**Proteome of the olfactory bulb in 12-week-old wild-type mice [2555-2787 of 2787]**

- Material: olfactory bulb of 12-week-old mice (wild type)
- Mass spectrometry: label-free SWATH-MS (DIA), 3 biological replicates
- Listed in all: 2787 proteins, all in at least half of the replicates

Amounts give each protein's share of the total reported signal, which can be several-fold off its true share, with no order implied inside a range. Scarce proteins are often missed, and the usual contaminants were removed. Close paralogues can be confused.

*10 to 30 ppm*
5730455P16Rik; Aacs; Ablim1; Abraxas2; Acan; Acap2; Adcy8; Adnp; Ago2; Alpl; Amdhd2; Ampd3; Ank3; Ap3m1; Apbb1; Arfgef3; Atat1; Atrx; Bbs1; Bbs2; Bcas3; Bin2; Brinp2; Brsk1; Btbd8; Bzw2; C1qtnf4; C4b; Cacng8; Casp6.
Cavin2; Ccdc51; Ccdc88a; Cdc42bpa; Cdc42ep4; Cdc5l; Cnot3; Commd3; Crabp1; Dcaf8; Dcakd; Dennd10; Dis3l2; Dnajb2; Dnajc13; Dnal1; Dnmt3a; Dus3l; Efr3b; Ehbp1; Eif2a; Eif5b; Eno3; Fam184a; Fryl; Fsd1; Fxr2; Fyn; Galm; Gatad2b.
Gfus; Gga1; Glipr2; Gpt2; Grik2; Grsf1; Hax1; Hmbs; Ift122; Ift140; Igsf3; Inpp5a; Ipo11; Irf2bp1; Irgm1; Islr; Itm2b; Itm2c; Ivns1abp; Kalrn; Kirrel2; Kpna6; Kyat3; Lama2; Lancl3; Lmcd1; Lrrc7; Luc7l3; Mb21d2; Mcfd2.
Mettl26; Mrps31; Mvp; Mybbp1a; Nacad; Nmt2; Nubpl; Nudcd2; Nup133; Nup210; Ogfr; Pacsin3; Pank4; Parp1; Pir; Pkn1; Plcd1; Plxna1; Poldip3; Polr2b; Pon2; Ppp1r2; Prps2; Prrc2c; Psmg1; Qrsl1; Rab24; Rab3ip; Ranbp9; Rasal1.
Rasgrf1; Rbbp5; Rgs10; Rpp25; Rsf1; Rtn4ip1; Samhd1; Scrn2; Sestd1; Sik3; Skic3; Slc25a35; Slc30a1; Smarca5; Smarcb1; Snrnp70; Snw1; Srp19; Stat3; Stt3a; Syap1; Syne1; Tanc2; Tbc1d15; Tbce; Tia1; Tomm40l; Trarg1; Trip12; Ubash3b.
Ube2e3; Ube3c; Ubp1; Ubr3; Umps; Vasp; Vps37b; Vps37c; Vps41; Vps53; Vwa1; Washc2; Yes1; Yjefn3; Zfp428; Zranb2.

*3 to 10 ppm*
Adcy2; Ago1; Anxa4; Apc; Arid1a; Asap1; Aspscr1; Astn2; Ate1; Atg16l1; Cab39l; Ccar1; Cdc16; Cdkn2aip.
Chid1; Cmtr1; Cradd; Ctif; Ddrgk1; Dnajb1; Dop1b; Dync2h1; Eef1akmt2; Fam120c; Fam241b; Fip1l1; Fmnl2; Gabbr2.
Gabra3; Hdhd5; Hecw2; Ints4; Kif13b; Lima1; Ly6h; Mark2; Mef2d; Mfap1b; Mia2; Mta2; Mtss2; Naprt.
Nelfb; Nup107; Prkra; Rab23; Rbm26; Saal1; Sart1; Sec24a; Sh2b1; Skic2; Slc25a20; Snx16; Stx4; Tra2b.
Tsc2; Ube3b; Usp24; Usp8; Vps37a; Xrn2; Ythdc1; Zcchc8.

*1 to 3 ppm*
Naa30; Rtp2; Snrk.